Homeobox protein SIX1 (Six1) in Mus musculus [Q62231]

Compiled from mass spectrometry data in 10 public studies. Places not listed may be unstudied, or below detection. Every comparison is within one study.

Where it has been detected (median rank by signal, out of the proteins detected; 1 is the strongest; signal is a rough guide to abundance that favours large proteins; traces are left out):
- muscle stem cells  rank 3800 of 6900 (1 study)
- C2C12 cells  rank 3900 of 7200 (1 study)
- primary myoblasts  rank 3600 of 6000 (1 study)
- embryonic fibroblasts  rank 4500 of 8800 (1 study)
- embryo head  rank 4300 of 7400 (1 study)
- AML cells  rank 3800 of 5600 (1 study)
- fibroblasts  rank 5000 of 7900 (1 study)
- somites  rank 5100 of 7500 (1 study)
- MIN6 cells  rank 5500 of 8300 (1 study)

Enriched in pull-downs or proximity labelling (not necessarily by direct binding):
- LysoTag lysosome IP vs mock IP, VPS35 D620N, in anti-HA pull-downs from immortalized mouse embryonic fibroblasts: quantified only in D620N lysosome IP (n=6)